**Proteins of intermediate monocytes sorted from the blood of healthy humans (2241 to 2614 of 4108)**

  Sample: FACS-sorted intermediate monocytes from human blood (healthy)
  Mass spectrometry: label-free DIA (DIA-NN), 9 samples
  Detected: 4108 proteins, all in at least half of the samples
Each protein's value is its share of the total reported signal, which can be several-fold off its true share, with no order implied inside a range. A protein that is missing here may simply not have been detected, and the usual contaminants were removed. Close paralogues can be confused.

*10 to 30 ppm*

| gene | protein |
| --- | --- |
| ABCD1 | ATP-binding cassette sub-family D member 1 |
| ABI3 | ABI gene family member 3 |
| ACAD8 | Isobutyryl-CoA dehydrogenase, mitochondrial |
| ACBD3 | Golgi resident protein GCP60 |
| ACOT13 | Acyl-coenzyme A thioesterase 13 |
| ACSF2 | Medium-chain acyl-CoA ligase ACSF2, mitochondrial |
| ACTBL2 | Beta-actin-like protein 2 |
| ACTR10 | Actin-related protein 10 |
| ADA | Adenosine deaminase |
| ADAP1 | Arf-GAP with dual PH domain-containing protein 1 |
| ADSL | Adenylosuccinate lyase |
| AGPAT5 | 1-acyl-sn-glycerol-3-phosphate acyltransferase epsilon |
| AHCTF1 | Protein ELYS |
| AKR1B10 | Aldo-keto reductase family 1 member B10 |
| ALAD | Delta-aminolevulinic acid dehydratase |
| ALDH6A1 | Methylmalonate-semialdehyde/malonate-semialdehyde dehydrogenase [acylating], mitochondrial |
| ANKRD44 | Serine/threonine-protein phosphatase 6 regulatory ankyrin repeat subunit B |
| ANXA3 | Annexin A3 |
| AP1G2 | AP-1 complex subunit gamma-like 2 |
| AP3M1 | AP-3 complex subunit mu-1 |
| ARFGAP3 | ADP-ribosylation factor GTPase-activating protein 3 |
| ARFGEF1 | Brefeldin A-inhibited guanine nucleotide-exchange protein 1 |
| ARFGEF2/ARFGEF1 | Brefeldin A-inhibited guanine nucleotide-exchange protein 2 |
| ARIH1 | E3 ubiquitin-protein ligase ARIH1 |
| ASCC2 | Activating signal cointegrator 1 complex subunit 2 |
| ASCC3 | Activating signal cointegrator 1 complex subunit 3 |
| ATAD2B | ATPase family AAA domain-containing protein 2B |
| ATAD3A | ATPase family AAA domain-containing protein 3A |
| ATG4B | Cysteine protease ATG4B |
| BACC1 | BPTF-associated chromatin complex component 1 |
| BOD1L1 | Biorientation of chromosomes in cell division protein 1-like 1 |
| BRCC3 | Lys-63-specific deubiquitinase BRCC36 |
| BRD2 | Bromodomain-containing protein 2 |
| BRD3 | Bromodomain-containing protein 3 |
| BRIX1 | Ribosome biogenesis protein BRX1 homolog |
| BUD13 | BUD13 homolog |
| BZW2 | eIF5-mimic protein 1 |
| C7 | Complement component C7 |
| CA1 | Carbonic anhydrase 1 |
| CAMK2G | Calcium/calmodulin-dependent protein kinase type II subunit gamma |
| CAPRIN1 | Caprin-1 |
| CD302 | CD302 antigen |
| CD37 | Leukocyte antigen CD37 |
| CD93 | Complement component C1q receptor |
| CDC40 | Pre-mRNA-processing factor 17 |
| CDC73 | Parafibromin |
| CEPT1 | Choline/ethanolaminephosphotransferase 1 |
| CERS2 | Ceramide synthase 2 |
| CHID1 | Chitinase domain-containing protein 1 |
| CHMP4A | Charged multivesicular body protein 4a |
| CIAO2A | Cytosolic iron-sulfur assembly component 2A |
| CLIP1 | CAP-Gly domain-containing linker protein 1 |
| COASY | Bifunctional coenzyme A synthase |
| COX7C | Cytochrome c oxidase subunit 7C, mitochondrial |
| CPSF4 | Cleavage and polyadenylation specificity factor subunit 4 |
| CSNK1A1 | Casein kinase I isoform alpha |
| CTBP1 | C-terminal-binding protein 1 |
| CTDP1 | RNA polymerase II subunit A C-terminal domain phosphatase |
| CTNNA1 | Catenin alpha-1 |
| CTNNBL1 | Beta-catenin-like protein 1 |
| CUL1 | Cullin-1 |
| CUL3 | Cullin-3 |
| CUL4A | Cullin-4A |
| CWC27 | Spliceosome-associated protein CWC27 homolog |
| CYB5B | Cytochrome b5 type B |
| CYTH1 | Cytohesin-1 |
| DBT | Lipoamide acyltransferase component of branched-chain alpha-keto acid dehydrogenase complex, mitochondrial |
| DCTN6 | Dynactin subunit 6 |
| DDX24 | ATP-dependent RNA helicase DDX24 |
| DDX60 | Probable ATP-dependent RNA helicase DDX60 |
| DENND1A | DENN domain-containing protein 1A |
| DENND3 | DENN domain-containing protein 3 |
| DERL1 | Derlin-1 |
| DGKA | Diacylglycerol kinase alpha |
| DHRS7B | Dehydrogenase/reductase SDR family member 7B |
| DHX38 | Pre-mRNA-splicing factor ATP-dependent RNA helicase PRP16 |
| DHX8 | ATP-dependent RNA helicase DHX8 |
| DIAPH2 | Protein diaphanous homolog 2 |
| DIDO1 | Death-inducer obliterator 1 |
| DIS3 | Exosome complex exonuclease RRP44 |
| DNAJA3 | DnaJ homolog subfamily A member 3, mitochondrial |
| DNAJB6 | DnaJ homolog subfamily B member 6 |
| DNAJC11 | DnaJ homolog subfamily C member 11 |
| DOK1 | Docking protein 1 |
| DPAGT1 | UDP-N-acetylglucosamine--dolichyl-phosphate N-acetylglucosaminephosphotransferase |
| DR1 | Protein Dr1 |
| DUSP23 | Dual specificity protein phosphatase 23 |
| ECM1 | Extracellular matrix protein 1 |
| EDC3 | Enhancer of mRNA-decapping protein 3 |
| EFEMP1 | EGF-containing fibulin-like extracellular matrix protein 1 |
| EFR3A | Protein EFR3 homolog A |
| EIF2B3 | Translation initiation factor eIF2B subunit gamma |
| EIF2B5 | Translation initiation factor eIF2B subunit epsilon |
| EMG1 | Ribosomal RNA small subunit methyltransferase NEP1 |
| EPPK1 | Epiplakin |
| ERGIC1 | Endoplasmic reticulum-Golgi intermediate compartment protein 1 |
| ERMP1 | Endoplasmic reticulum metallopeptidase 1 |
| ETFDH | Electron transfer flavoprotein-ubiquinone oxidoreductase, mitochondrial |
| EXOC2 | Exocyst complex component 2 |
| EXOC8 | Exocyst complex component 8 |
| EXOSC2 | Exosome complex component RRP4 |
| EXOSC3 | Exosome complex component RRP40 |
| EXOSC4 | Exosome complex component RRP41 |
| EXOSC9 | Exosome complex component RRP45 |
| FAM32A | Protein FAM32A |
| FECH | Ferrochelatase, mitochondrial |
| FGD4 | FYVE, RhoGEF and PH domain-containing protein 4 |
| FHL1 | Four and a half LIM domains protein 1 |
| FIBP | Acidic fibroblast growth factor intracellular-binding protein |
| FMR1 | Fragile X messenger ribonucleoprotein 1 |
| FOXK1 | Forkhead box protein K1 |
| FPR1 | fMet-Leu-Phe receptor |
| FTSJ3 | pre-rRNA 2'-O-ribose RNA methyltransferase FTSJ3 |
| FUCA1 | Tissue alpha-L-fucosidase |
| FXR1 | RNA-binding protein FXR1 |
| GADD45GIP1 | Large ribosomal subunit protein mL64 |
| GALNT1 | Polypeptide N-acetylgalactosaminyltransferase 1 |
| GAPDHS | Glyceraldehyde-3-phosphate dehydrogenase, testis-specific |
| GCA | Grancalcin |
| GCLC | Glutamate--cysteine ligase catalytic subunit |
| GDE1 | Glycerophosphodiester phosphodiesterase 1 |
| GIMAP2 | GTPase IMAP family member 2 |
| GMPPA | Mannose-1-phosphate guanylyltransferase regulatory subunit alpha |
| GNG2 | Guanine nucleotide-binding protein G(I)/G(S)/G(O) subunit gamma-2 |
| GPAA1 | GPI-anchor transamidase component GPAA1 |
| GRIPAP1 | GRIP1-associated protein 1 |
| GRK6 | G protein-coupled receptor kinase 6 |
| GTF2F1 | General transcription factor IIF subunit 1 |
| GTF2F2 | General transcription factor IIF subunit 2 |
| GTF2H1 | General transcription factor IIH subunit 1 |
| GTPBP4 | GTP-binding protein 4 |
| HAL | Histidine ammonia-lyase |
| HBE1 | Hemoglobin subunit epsilon |
| HCCS | Holocytochrome c-type synthase |
| HEBP2 | Heme-binding protein 2 |
| HERC4 | Probable E3 ubiquitin-protein ligase HERC4 |
| HEXA | Beta-hexosaminidase subunit alpha |
| HGS | Hepatocyte growth factor-regulated tyrosine kinase substrate |
| HK2 | Hexokinase-2 |
| HLA-DQB1 | HLA class II histocompatibility antigen, DQ beta 1 chain |
| HMGCL | Hydroxymethylglutaryl-CoA lyase, mitochondrial |
| HTT | Huntingtin |
| ICAM3 | Intercellular adhesion molecule 3 |
| IFI35 | Interferon-induced 35 kDa protein |
| IFIT1 | Antiviral innate immune response effector IFIT1 |
| IGF2 | Insulin-like growth factor 2 |
| IGHG2 | Immunoglobulin heavy constant gamma 2 |
| IGHV3OR16-9 | Immunoglobulin heavy variable 3/OR16-9 (non-functional) |
| IGLC7 | Immunoglobulin lambda constant 7 |
| IGSF6 | Immunoglobulin superfamily member 6 |
| IKBKB | Inhibitor of nuclear factor kappa-B kinase subunit beta |
| IKZF1 | DNA-binding protein Ikaros |
| IPO9 | Importin-9 |
| ITIH4 | Inter-alpha-trypsin inhibitor heavy chain H4 |
| ITPA | Inosine triphosphate pyrophosphatase |
| ITPR1 | Inositol 1,4,5-trisphosphate-gated calcium channel ITPR1 |
| JMJD6 | Bifunctional arginine demethylase and lysyl-hydroxylase JMJD6 |
| JUNB | Transcription factor JunB |
| KIAA0513 | Uncharacterized protein KIAA0513 |
| KIAA0930 | Uncharacterized protein KIAA0930 |
| KPNA3/KPNA4 | Importin subunit alpha-4 |
| KPNA6 | Importin subunit alpha-7 |
| LARP7 | La-related protein 7 |
| LCN2 | Neutrophil gelatinase-associated lipocalin |
| LILRB1 | Leukocyte immunoglobulin-like receptor subfamily B member 1 |
| LILRB3 | Leukocyte immunoglobulin-like receptor subfamily B member 3 |
| LIPA | Lysosomal acid lipase/cholesteryl ester hydrolase |
| LMF2 | Lipase maturation factor 2 |
| LNPK | Endoplasmic reticulum junction formation protein lunapark |
| LRCH4 | Leucine-rich repeat and calponin homology domain-containing protein 4 |
| LRRC25 | Leucine-rich repeat-containing protein 25 |
| LSM14A | Protein LSM14 homolog A |
| LUM | Lumican |
| LYST | Lysosomal-trafficking regulator |
| MAN2B1 | Lysosomal alpha-mannosidase |
| MAP4K4 | Mitogen-activated protein kinase kinase kinase kinase 4 |
| MAP7D1 | MAP7 domain-containing protein 1 |
| MBD2 | Methyl-CpG-binding domain protein 2 |
| MBNL1 | Muscleblind-like protein 1 |
| MCCC1 | Methylcrotonoyl-CoA carboxylase subunit alpha, mitochondrial |
| METAP1 | Methionine aminopeptidase 1 |
| MFAP1 | Microfibrillar-associated protein 1 |
| MFSD1 | Lysosomal dipeptide transporter MFSD1 |
| MFSD10 | Major facilitator superfamily domain-containing protein 10 |
| MMUT | Methylmalonyl-CoA mutase, mitochondrial |
| MORC3 | MORC family CW-type zinc finger protein 3 |
| MPEG1 | Macrophage-expressed gene 1 protein |
| MPG | DNA-3-methyladenine glycosylase |
| MRPL15 | Large ribosomal subunit protein uL15m |
| MRPL2 | Large ribosomal subunit protein uL2m |
| MRPL27 | Large ribosomal subunit protein bL27m |
| MRPL39 | Large ribosomal subunit protein mL39 |
| MRPS5 | Small ribosomal subunit protein uS5m |
| MRRF | Ribosome-recycling factor, mitochondrial |
| MT-ATP6 | ATP synthase F(0) complex subunit a |
| MTHFD2 | Bifunctional methylenetetrahydrofolate dehydrogenase/cyclohydrolase, mitochondrial |
| MTIF2 | Translation initiation factor IF-2, mitochondrial |
| MYBBP1A | Myb-binding protein 1A |
| MYLK | Myosin light chain kinase, smooth muscle |
| NAA50 | N-alpha-acetyltransferase 50 |
| NACC1 | Nucleus accumbens-associated protein 1 |
| NAE1 | NEDD8-activating enzyme E1 regulatory subunit |
| NAIP | Baculoviral IAP repeat-containing protein 1 |
| NCBP3 | Nuclear cap-binding protein subunit 3 |
| NCCRP1 | F-box only protein 50 |
| NCK2 | Cytoplasmic protein NCK2 |
| NDRG1 | Protein NDRG1 |
| NDUFA6 | NADH dehydrogenase [ubiquinone] 1 alpha subcomplex subunit 6 |
| NDUFA8 | NADH dehydrogenase [ubiquinone] 1 alpha subcomplex subunit 8 |
| NDUFB1 | NADH dehydrogenase [ubiquinone] 1 beta subcomplex subunit 1 |
| NDUFB5 | NADH dehydrogenase [ubiquinone] 1 beta subcomplex subunit 5, mitochondrial |
| NDUFB6 | NADH dehydrogenase [ubiquinone] 1 beta subcomplex subunit 6 |
| NELFA | Negative elongation factor A |
| NEMF | Ribosome quality control complex subunit NEMF |
| NIF3L1 | NIF3-like protein 1 |
| NIFK | MKI67 FHA domain-interacting nucleolar phosphoprotein |
| NIPBL | Nipped-B-like protein |
| NIT1 | Deaminated glutathione amidase |
| NOP2 | 28S rRNA (cytosine(4447)-C(5))-methyltransferase |
| NPEPL1 | Probable aminopeptidase NPEPL1 |
| NSFL1C | NSFL1 cofactor p47 |
| NUDT16 | U8 snoRNA-decapping enzyme |
| NUP153 | Nuclear pore complex protein Nup153 |
| NUP37 | Nucleoporin Nup37 |
| OGA | Protein O-GlcNAcase |
| OGN | Mimecan |
| OSGEP | tRNA N6-adenosine threonylcarbamoyltransferase |
| P2RX7 | P2X purinoceptor 7 |
| P4HA1 | Prolyl 4-hydroxylase subunit alpha-1 |
| PAF1 | RNA polymerase II-associated factor 1 homolog |
| PARP14 | Protein mono-ADP-ribosyltransferase PARP14 |
| PARP9 | Protein mono-ADP-ribosyltransferase PARP9 |
| PCTP | Phosphatidylcholine transfer protein |
| PCYOX1L | Prenylcysteine oxidase 1-like |
| PDE6D | Retinal rod rhodopsin-sensitive cGMP 3',5'-cyclic phosphodiesterase subunit delta |
| PDK3 | [Pyruvate dehydrogenase (acetyl-transferring)] kinase isozyme 3, mitochondrial |
| PFAS | Phosphoribosylformylglycinamidine synthase |
| PGP | Glycerol-3-phosphate phosphatase |
| PHF2 | Lysine-specific demethylase PHF2 |
| PHF23 | PHD finger protein 23 |
| PI4K2A | Phosphatidylinositol 4-kinase type 2-alpha |
| PIGK | GPI-anchor transamidase |
| PIK3C3 | Phosphatidylinositol 3-kinase catalytic subunit type 3 |
| PIK3R2/PIK3R1 | Phosphatidylinositol 3-kinase regulatory subunit beta |
| PIK3R4 | Phosphoinositide 3-kinase regulatory subunit 4 |
| PKP1 | Plakophilin-1 |
| PLBD2 | Putative phospholipase B-like 2 |
| PLOD1 | Procollagen-lysine,2-oxoglutarate 5-dioxygenase 1 |
| PLXNC1 | Plexin-C1 |
| PMPCB | Mitochondrial-processing peptidase subunit beta |
| PNO1 | RNA-binding protein PNO1 |
| POF1B | Protein POF1B |
| POGLUT1 | Protein O-glucosyltransferase 1 |
| POLR2H | DNA-directed RNA polymerases I, II, and III subunit RPABC3 |
| PPIH | Peptidyl-prolyl cis-trans isomerase H |
| PPM1B | Protein phosphatase 1B |
| PPP1R21 | Protein phosphatase 1 regulatory subunit 21 |
| PPP4C | Serine/threonine-protein phosphatase 4 catalytic subunit |
| PPP6C | Serine/threonine-protein phosphatase 6 catalytic subunit |
| PPWD1 | Peptidylprolyl isomerase domain and WD repeat-containing protein 1 |
| PRAF2 | PRA1 family protein 2 |
| PRPS1 | Ribose-phosphate pyrophosphokinase 1 |
| PRRC1 | Protein PRRC1 |
| PRRC2C | Protein PRRC2C |
| PSMD4 | 26S proteasome non-ATPase regulatory subunit 4 |
| PSMD8 | 26S proteasome non-ATPase regulatory subunit 8 |
| PUM1 | Pumilio homolog 1 |
| RAB31 | Ras-related protein Rab-31 |
| RAB34 | Ras-related protein Rab-34 |
| RAB39A | Ras-related protein Rab-39A |
| RABGAP1 | Rab GTPase-activating protein 1 |
| RBM27 | RNA-binding protein 27 |
| RBM42 | RNA-binding protein 42 |
| RBM4B/RBM4 | RNA-binding protein 4B |
| RCOR1 | REST corepressor 1 |
| RCSD1 | CapZ-interacting protein |
| RETREG3 | Reticulophagy regulator 3 |
| RHEB | GTP-binding protein Rheb |
| RPF2 | Ribosome production factor 2 homolog |
| RPIA | Ribose-5-phosphate isomerase |
| RPS6KA4 | Ribosomal protein S6 kinase alpha-4 |
| RRAGC | Ras-related GTP-binding protein C |
| RRS1 | Ribosome biogenesis regulatory protein homolog |
| RTCA | RNA 3'-terminal phosphate cyclase |
| RTRAF | RNA transcription, translation and transport factor protein |
| SAMD9L | Sterile alpha motif domain-containing protein 9-like |
| SAMSN1 | SAM domain-containing protein SAMSN-1 |
| SAP30BP | SAP30-binding protein |
| SARS2 | Serine--tRNA ligase, mitochondrial |
| SCAF11 | Protein SCAF11 |
| SCRN1 | Secernin-1 |
| SCYL1 | N-terminal kinase-like protein |
| SDF2L1 | Stromal cell-derived factor 2-like protein 1 |
| SELP | P-selectin |
| SEPTIN11 | Septin-11 |
| SF3B6 | Splicing factor 3B subunit 6 |
| SFN | 14-3-3 protein sigma |
| SGPL1 | Sphingosine-1-phosphate lyase 1 |
| SGSH | N-sulphoglucosamine sulphohydrolase |
| SH3GL1 | Endophilin-A2 |
| SHC1 | SHC-transforming protein 1 |
| SHOC2 | Leucine-rich repeat protein SHOC-2 |
| SIGLEC9 | Sialic acid-binding Ig-like lectin 9 |
| SIN3A | Paired amphipathic helix protein Sin3a |
| SKIC8 | Superkiller complex protein 8 |
| SLC11A1 | Natural resistance-associated macrophage protein 1 |
| SLFN11 | Schlafen family member 11 |
| SLIRP | SRA stem-loop-interacting RNA-binding protein, mitochondrial |
| SMAP | Small acidic protein |
| SMARCD1 | SWI/SNF-related matrix-associated actin-dependent regulator of chromatin subfamily D member 1 |
| SMARCE1 | SWI/SNF-related matrix-associated actin-dependent regulator of chromatin subfamily E member 1 |
| SMS | Spermine synthase |
| SNCA | Alpha-synuclein |
| SNRNP27 | U4/U6.U5 small nuclear ribonucleoprotein 27 kDa protein |
| SNTB1 | Beta-1-syntrophin |
| SPART | Spartin |
| SRGAP2 | SLIT-ROBO Rho GTPase-activating protein 2 |
| SRI | Sorcin |
| SRSF9 | Serine/arginine-rich splicing factor 9 |
| STAT5B | Signal transducer and activator of transcription 5B |
| STK26 | Serine/threonine-protein kinase 26 |
| STXBP3 | Syntaxin-binding protein 3 |
| SULT1A3/SULT1A4 | Sulfotransferase 1A3 |
| SUPT6H | Transcription elongation factor SPT6 |
| TAPBPL | Tapasin-related protein |
| TBC1D23 | TBC1 domain family member 23 |
| TBL1X/TBL1Y/TBL1XR1 | F-box-like/WD repeat-containing protein TBL1X |
| TBL2 | Transducin beta-like protein 2 |
| THBS4 | Thrombospondin-4 |
| THOC1 | THO complex subunit 1 |
| TLE3 | Transducin-like enhancer protein 3 |
| TLR1 | Toll-like receptor 1 |
| TM9SF2 | Transmembrane 9 superfamily member 2 |
| TMEM30A | Cell cycle control protein 50A |
| TMT1B | Thiol S-methyltransferase TMT1B |
| TNPO1 | Transportin-1 |
| TOM1 | Target of Myb1 membrane trafficking protein |
| TP53BP1 | TP53-binding protein 1 |
| TP53RK | EKC/KEOPS complex subunit TP53RK |
| TRAM1 | Translocating chain-associated membrane protein 1 |
| TRIM22 | E3 ubiquitin-protein ligase TRIM22 |
| TRMT10C | tRNA methyltransferase 10 homolog C |
| TTC27 | Tetratricopeptide repeat protein 27 |
| TUBG1 | Tubulin gamma-1 chain |
| TUT7 | Terminal uridylyltransferase 7 |
| TXNL4A | Thioredoxin-like protein 4A |
| UBE2E2 | Ubiquitin-conjugating enzyme E2 E2 |
| UBE2K | Ubiquitin-conjugating enzyme E2 K |
| UBE2O | (E3-independent) E2 ubiquitin-conjugating enzyme |
| UBE2V2 | Ubiquitin-conjugating enzyme E2 variant 2 |
| UBE2Z | Ubiquitin-conjugating enzyme E2 Z |
| UBXN1 | UBX domain-containing protein 1 |
| UPF2 | Regulator of nonsense transcripts 2 |
| USP24 | Ubiquitin carboxyl-terminal hydrolase 24 |
| USP4 | Ubiquitin carboxyl-terminal hydrolase 4 |
| UTP15 | U3 small nucleolar RNA-associated protein 15 homolog |
| VCPIP1 | Deubiquitinating protein VCPIP1 |
| VPS18 | Vacuolar protein sorting-associated protein 18 homolog |
| VPS33B | Vacuolar protein sorting-associated protein 33B |
| VPS35L | VPS35 endosomal protein-sorting factor-like |
| VPS45 | Vacuolar protein sorting-associated protein 45 |
| VSIR | V-type immunoglobulin domain-containing suppressor of T-cell activation |
| WAPL | Wings apart-like protein homolog |
| WASH6P | WAS protein family homolog 6 |
| WDR11 | WD repeat-containing protein 11 |
| WDR77 | Methylosome protein WDR77 |
| XRCC4 | DNA repair protein XRCC4 |
| ZC3H11A | Zinc finger CCCH domain-containing protein 11A |
| ZC3H4 | Zinc finger CCCH domain-containing protein 4 |
| ZEB2 | Zinc finger E-box-binding homeobox 2 |
| ZMAT2 | Zinc finger matrin-type protein 2 |
| ZNF22 | Zinc finger protein 22 |
| ZNF512 | Zinc finger protein 512 |
| ZW10 | Centromere/kinetochore protein zw10 homolog |